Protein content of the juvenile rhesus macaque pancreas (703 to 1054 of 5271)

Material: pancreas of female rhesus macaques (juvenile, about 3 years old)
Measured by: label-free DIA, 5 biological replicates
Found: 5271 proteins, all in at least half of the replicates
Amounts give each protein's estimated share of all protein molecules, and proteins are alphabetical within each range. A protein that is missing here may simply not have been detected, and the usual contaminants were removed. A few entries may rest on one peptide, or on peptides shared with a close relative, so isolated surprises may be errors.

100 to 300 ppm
A0A1D5Q284
A0A1D5Q7J2
A0A1D5QAA8
A0A1D5QB83
A0A1D5QDQ9
A0A1D5QEU0
A0A1D5QLC1
A0A1D5QLM5
A0A1D5QP73
A0A1D5QSQ7
A0A1D5QW32
A0A1D5QYW6
A0A1D5R1C2
A0A1D5R3V0
A0A1D5R8D1
A0A1D5RED3
A0A1D5RF14
ATP binding cassette subfamily F member 1 (ABCF1)
Adenylate kinase 3 (AK3)
aldose reductase (AKR1B1)
aldehyde dehydrogenase (NAD(+)) (ALDH1B1)
Annexin (ANXA1)
Apolipoprotein A-II (APOA2)
Arp2/3 complex 34 kDa subunit (ARPC2)
Actin-related protein 2/3 complex subunit 3 (ARPC3)
Actin-related protein 2/3 complex subunit 5 (ARPC5)
Calcium-transporting ATPase (ATP2A2)
ATP synthase F(0) complex subunit e, mitochondrial (ATP5I)
ATP synthase peripheral stalk subunit F6, mitochondrial (ATP5PF)
Biliverdin reductase A (BLVRA)
Flavin reductase (NADPH) (BLVRB)
F-actin-capping protein subunit alpha (CAPZA2)
Choline dehydrogenase (CHDH)
CDGSH iron-sulfur domain-containing protein 2 (CISD2)
RNA helicase (DHX38)
Dynamin-2 (DNM2)
Dynamin-3 (DNM3)
Cytoplasmic dynein 1 heavy chain 1 (DYNC1H1)
Endothelial differentiation-related factor 1 (EDF1)
C-type lectin domain-containing protein (EGK_05493)
Mitochondrial 2-oxoglutarate/malate carrier protein (EGK_08060)
Asparagine--tRNA ligase, cytoplasmic (EGK_09713)
NADH dehydrogenase [ubiquinone] 1 beta subcomplex subunit 10 (EGK_12361)
Tubulin beta chain (EGK_14422)
RNA helicase (EGK_14701)
Lysosome-associated membrane glycoprotein 2 (EGK_20887)
Eukaryotic translation initiation factor 3 subunit A (EIF3A)
Eukaryotic translation initiation factor 3 subunit B (EIF3B)
Eukaryotic translation initiation factor 3 subunit D (EIF3D)
Eukaryotic translation initiation factor 6 (EIF6)
Junctional adhesion molecule A (F11R)
F6SSZ5
F6UG50
F6XR95
Ig-like domain-containing protein (F7DKI0)
F7F1P8
F7G304
F7G580
F7GF13
F7GJF0
F7GZV9
26S proteasome regulatory subunit 4 (F7HHF9)
Fibrinogen beta chain (FGB)
Fumarate hydratase, mitochondrial (FH)
G7MVQ3
UDP-glucose 4-epimerase (GALE)
Galactose-1-phosphate uridylyltransferase (GALT)
Rab GDP dissociation inhibitor (GDI1)
GDP-L-fucose synthase (GFUS)
Gamma-glutamyltransferase 1 (GGT1)
Mannose-1-phosphate guanylyltransferase regulatory subunit alpha (GMPPA)
Aspartate aminotransferase (GOT1)
Gephyrin (GPHN)
Ig-like domain-containing protein (H9H2V9)
Heterogeneous nuclear ribonucleoprotein F (HNRNPF)
Heteroous nuclear ribonucleoprotein L (HNRNPL)
Islet amyloid polypeptide (IAPP)
Inosine-5'-monophosphate dehydrogenase (IMPDH2)
Far upstream element-binding protein 2 (KHSRP)
Cytosol aminopeptidase (LAP3)
Lamin B1 (LMNB1)
Lysophosphatidylcholine acyltransferase 4 (LPCAT4)
Methylmalonyl-CoA mutase, mitochondrial (MUT)
Myosin light chain kinase 2, skeletal/cardiac muscle (MYLK2)
NADH dehydrogenase [ubiquinone] 1 beta subcomplex subunit 8, mitochondrial (NDUFB8)
NADH dehydrogenase [ubiquinone] iron-sulfur protein 5 (NDUFS5)
NADH dehydrogenase [ubiquinone] flavoprotein 2, mitochondrial (NDUFV2)
Nuclear pore complex protein (NUP107)
Nuclear transport factor 2 (NUTF2)
2-oxoglutarate dehydrogenase complex component E1 (OGDH)
Phenazine biosynthesis-like domain-containing protein (PBLD)
Pyruvate carboxylase (PC)
Propionyl-CoA carboxylase beta chain, mitochondrial (PCCB)
Phosphoenolpyruvate carboxykinase [GTP], mitochondrial (PCK2)
Proteolipid protein 2 (PLP2)
Protein phosphatase 2 scaffold subunit Aalpha (PPP2R1A)
Proteasome subunit alpha type (PSMA3)
26S proteasome regulatory subunit 7 (PSMC2)
Glutamine--tRNA ligase (QARS1)
RALY heteroous nuclear ribonucleoprotein (RALY)
Heterogeneous nuclear ribonucleoprotein G isoform 1 (RBMX)
Receptor expression-enhancing protein (REEP5)
Reticulon (RTN3)
Protein S100-A10 (S100A10)
Secretagogin (SCGN)
Protein SCO1 homolog, mitochondrial (SCO1)
SDF2L1 (SDF2L1)
Vesicle-trafficking protein SEC22b (SEC22B)
Septin (SEPTIN11)
Anion exchange protein (SLC4A4)
Small nuclear ribonucleoprotein Sm D2 (SNRPD2)
Sorbin and SH3 domain containing 2 (SORBS2)
Sulfide:quinone oxidoreductase, mitochondrial (SQOR)
Sorcin (SRI)
Signal recognition particle 9 kDa protein (SRP9)
Signal recognition particle receptor subunit alpha (SRPRA)
Surfeit locus protein 4 (SURF4)
Transmembrane anterior posterior transformation 1 (TAPT1)
TBC1 domain family member 25 (TBC1D25)
T-complex protein 1 subunit alpha (TCP1)
Protein TFG isoform 1 (TFG)
Mitochondrial import inner membrane translocase subunit (TIMM13)
Talin 1 (TLN1)
Transmembrane 9 superfamily member (TM9SF2)
Calcium load-activated calcium channel (TMCO1)
Transmembrane protein 214 isoform 1 (TMEM214)
RNA-binding protein FUS (TRIM72)
Try9 (try9)
Thioredoxin-like protein 1 (TXNL1)
UDP-N-acetylhexosamine pyrophosphorylase (UAP1)
UPF2 regulator of nonsense mediated mRNA decay (UPF2)
Up-regulated during skeletal muscle growth protein 5 (USMG5)
Vesicle-associated membrane protein-associated protein A (VAPA)
Solute carrier family 25 member 47 (WARS1)
WD repeat-containing protein 1 (WDR1)

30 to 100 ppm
A0A1D5Q182
A0A1D5Q3Z5
A0A1D5Q585
A0A1D5Q6M3
A0A1D5Q750
A0A1D5Q7E8
A0A1D5QF29
A0A1D5QGZ9
A0A1D5QMF5
A0A1D5QNC7
A0A1D5QR02
A0A1D5QS65
A0A1D5QSQ9
A0A1D5QTJ0
A0A1D5R483
A0A1D5R5M1
A0A1D5R945
A0A1D5RAB4
A0A1D5RAL5
ATP-binding cassette sub-family E member 1 (ABCE1)
Very long-chain specific acyl-CoA dehydrogenase, mitochondrial (ACADVL)
Actin related protein 1A (ACTR1A)
Aldo-keto reductase family 7, member A2 (aflatoxin aldehyde reductase) (AKR7L)
Delta-1-pyrroline-5-carboxylate synthase (ALDH18A1)
Annexin (ANXA11)
Annexin (ANXA3)
Acylamino-acid-releasing enzyme (APEH)
ADP-ribosylation factor GTPase-activating protein 3 (ARFGAP3)
Actin-related protein 2/3 complex subunit 5 (ARPC5L)
Bifunctional purine biosynthesis protein ATIC (ATIC)
V-type proton ATPase catalytic subunit A (ATP6V1A)
Vacuolar proton pump subunit B (ATP6V1B2)
Basal cell adhesion molecule (BCAM)
B-cell receptor-associated protein (BCAP31)
Branched-chain-amino-acid aminotransferase (BCAT1)
3-methyl-2-oxobutanoate dehydrogenase (2-methylpropanoyl-transferring) (BCKDHB)
Basic leucine zipper and W2 domains 1 (BZW1)
Cullin associated and neddylation dissociated 1 (CAND1)
Calpain-2 catalytic subunit (CAPN2)
T-complex protein 1 subunit beta (CCT2)
T-complex protein 1 subunit delta (CCT4)
T-complex protein 1 subunit eta (CCT7)
Claudin (CLDN3)
Chloride intracellular channel protein (CLIC1)
Cytochrome c oxidase assembly factor 6 homolog (COA6)
Collagen alpha-1(XVIII) chain isoform 2 (COL18A1)
Collagen type IV alpha 2 chain (COL4A2)
Coatomer subunit epsilon (COPE)
Coronin (CORO1B)
Copine-3 (CPNE3)
DNA-binding protein A isoform b (CSDA)
Catenin delta 1 (CTNND1)
Death-associated protein 1 (DAP)
Dihydrolipoamide acetyltransferase component of pyruvate dehydrogenase complex (DBT)
Dynactin subunit 2 (DCTN2)
ATP-dependent RNA helicase (DDX1)
Density-regulated protein (DENR)
Dermatopontin (DPT)
Dynein light chain (DYNLL2)
Dynein light chain roadblock (DYNLRB1)
Hyaluronan/mRNA-binding protein domain-containing protein (EGK_00864)
Transmembrane protein 43 (EGK_03985)
Cytochrome c oxidase subunit (EGK_04259)
Isobutyryl-CoA dehydrogenase, mitochondrial (EGK_07119)
Carbonic anhydrase (EGK_08613)
Peptidase S1 domain-containing protein (EGK_12957)
Carbonyl reductase (NADPH) (EGK_13264)
Peptidyl-prolyl cis-trans isomerase (EGK_14448)
(3R)-3-hydroxyacyl-CoA dehydrogenase (EGK_14775)
Major facilitator superfamily (MFS) profile domain-containing protein (EGK_15437)
Phosphopentomutase (EGK_15643)
Fibrinogen gamma chain (EGK_16177)
Eukaryotic translation initiation factor 5 (EGK_18575)
Carbonic anhydrase (EGK_19091)
SEC24 homolog C, COPII coat complex component (EGK_19726)
EH domain containing 2 (EHD2)
EH domain containing 4 (EHD4)
Eukaryotic translation initiation factor 2 subunit 2 (EIF2S2)
Eukaryotic translation initiation factor 3 subunit I (EIF3I)
Eukaryotic translation initiation factor 5B (EIF5B)
ELAV-like protein (ELAVL1)
Endoplasmic reticulum oxidoreductase 1 beta (ERO1B)
Ig-like domain-containing protein (F6QQP0)
F6R3N5
F6SI36
F6WLV7
F6XFK1
F6XVA9
F6YW79
F6Z6Q9
F6ZLR4
F7AUM4
F7BLN5
F7BZC6
F7DV12
NADH dehydrogenase [ubiquinone] iron-sulfur protein 5 (F7EJW4)
F7ERJ8
F7FBU3
F7G702
F7GMW9
F7GNS6
F7GXQ7
F7GYA0
F7HEE4
F7HH64
F7HKB2
F7HNJ3
Fatty acid synthase (FASN)
Fructose-1,6-bisphosphatase 1 (FBP1)
FHF complex subunit HOOK interacting protein 1A (FHIP1A)
peptidylprolyl isomerase (FKBP3)
Far upstream element-binding protein 1 (FUBP1)
N-acetylgalactosamine kinase (GALK2)
H/ACA ribonucleoprotein complex subunit (GAR1)
Guided entry of tail-anchored proteins factor 3, ATPase (GET3)
GIT ArfGAP 2 (GIT2)
Lactoylglutathione lyase (GLO1)
Glutaredoxin-3 (GLRX3)
G protein subunit alpha 13 (GNA13)
Glutathione S-transferase kappa (GSTK1)
Very-long-chain (3R)-3-hydroxyacyl-CoA dehydratase (HACD2)
Heparin binding growth factor (HDGF)
3-hydroxyisobutyryl-CoA hydrolase (HIBCH)
HID1 domain containing (HID1)
Heme oxygenase 1 (HMOX1)
Heterogeneous nuclear ribonucleoprotein A1 isoform b (HNRNPA1)
Heterogeneous nuclear ribonucleoprotein H3 isoform a (HNRNPH3)
Hypoxanthine phosphoribosyltransferase (HPRT1)
Hemopexin (HPX)
Isoleucine--tRNA ligase, mitochondrial (IARS2)
Interleukin enhancer binding factor 3 (ILF3)
MICOS complex subunit MIC60 (IMMT)
Inositol-1-monophosphatase (IMPA1)
Lysine--tRNA ligase (KARS)
small monomeric GTPase (KRAS)
Glutathione S-transferase LANCL1 (LANCL1)
Protein lin-7 homolog (LIN7C)
Lamin-B2 (LMNB2)
Serpin B6 (LOC702046)
Eukaryotic translation initiation factor 3 subunit C (LOC705696)
Fatty-acid amide hydrolase 1 (LOC708660)
Uncharacterized protein (LOC714226)
Ribonuclease inhibitor (LOC720791)
Latexin (LXN)
aldehyde oxidase (M1ZMN0)
MACRO domain-containing protein 1 (MACROD1)
Methylmalonyl-CoA epimerase, mitochondrial (MCEE)
ATP-dependent (S)-NAD(P)H-hydrate dehydratase (NAXD)
NADH dehydrogenase [ubiquinone] 1 alpha subcomplex subunit 9, mitochondrial (NDUFA9)
NADH dehydrogenase [ubiquinone] 1 beta subcomplex subunit 4 (NDUFB4)
NADH dehydrogenase [ubiquinone] 1 beta subcomplex subunit 6 (NDUFB6)
Nucleobindin-2 (NUCB2)
Oxysterol-binding protein (OSBP)
PDZ and LIM domain 5 (PDLIM5)
Xaa-Pro dipeptidase (PEPD)
Phosphoacetylglucosamine mutase (PGM3)
Phosphomannomutase (PMM2)
DNA-directed RNA polymerases I, II, and III subunit RPABC3 (POLR2H)
PPFIA binding protein 1 (PPFIBP1)
Pre-mRNA-processing factor 19 (PRPF19)
Ribose-phosphate pyrophosphokinase 2 (PRPS2)
Proteasome subunit alpha type (PSMA4)
Proteasome subunit alpha type (PSMA5)
Proteasome subunit alpha type (PSMA7)
Proteasome subunit beta (PSMB4)
Proteasome subunit beta (PSMB9)
26S proteasome regulatory subunit 6B (PSMC4)
26S proteasome non-ATPase regulatory subunit 14 (PSMD14)
Parathymosin (PTMS)
Ras-related protein Rab-13 (RAB13)
Arginine--tRNA ligase, cytoplasmic (RARS1)
Receptor expression-enhancing protein (REEP6)
Rho-associated protein kinase (ROCK2)
RNA-splicing ligase RtcB homolog (RTCB)
Reticulon (RTN4)
RNA transcription, translation and transport factor protein (RTRAF)
SAMM50 sorting and assembly machinery component (SAMM50)
Translocation protein SEC63 homolog (SEC63)
Selenoprotein H (SELENOH)
Splicing factor 3B subunit 3 (SF3B3)
Sidoreflexin (SFXN1)
Serine hydroxymethyltransferase (SHMT2)
Mitochondrial dicarboxylate carrier (SLC25A10)
Mitochondrial adenyl nucleotide antiporter SLC25A24 (SLC25A24)
Sodium-coupled neutral amino acid transporter 5 (SLC38A5)
Small nuclear ribonucleoprotein Sm D3 (SNRPD3)
Small nuclear ribonucleoprotein E (SNRPE)
Sepiapterin reductase (SPR)
Signal recognition particle 14 kDa protein (SRP14)
Serine and arginine rich splicing factor 6 (SRSF6)
Single-stranded DNA-binding protein, mitochondrial (SSBP1)
StAR related lipid transfer domain containing 10 (STARD10)
Dolichyl-diphosphooligosaccharide--protein glycosyltransferase subunit STT3B (STT3B)
Synaptogyrin (SYNGR2)
Synaptophysin like 1 (SYPL1)
Transgelin (TAGLN)
TBC1 domain containing kinase (TBCK)
Mitochondrial import inner membrane translocase subunit (TIMM9)
Dolichyl-diphosphooligosaccharide-protein glycosyltransferase subunit TMEM258 (TMEM258)
Transmembrane protein 33 (TMEM33)
Tropomodulin 1 (TMOD1)
Mitochondrial import receptor subunit TOM20 homolog (TOMM20)
Tumor protein D54 isoform a (TPD52L2)
Tropomyosin 1 (TPM1)
Protein-tyrosine sulfotransferase (TPST2)
Heat shock protein 75 kDa, mitochondrial (TRAP1)
Twinfilin-1 (TWF1)
Splicing factor U2AF subunit (U2AF2)
E2 ubiquitin-conjugating enzyme (UBE2D3)
Ubiquitin-conjugating enzyme E2 K (UBE2K)
NEDD8-conjugating enzyme UBC12 (UBE2M)
Ubiquitin-fold modifier 1 (UFM1)
UDP-glucose 6-dehydrogenase (UGDH)
UTP--glucose-1-phosphate uridylyltransferase (UGP2)
Ubiquitin carboxyl-terminal hydrolase (USP5)
Vacuolar protein sorting-associated protein 35 (VPS35)
Xaa-Pro aminopeptidase 1 (XPNPEP1)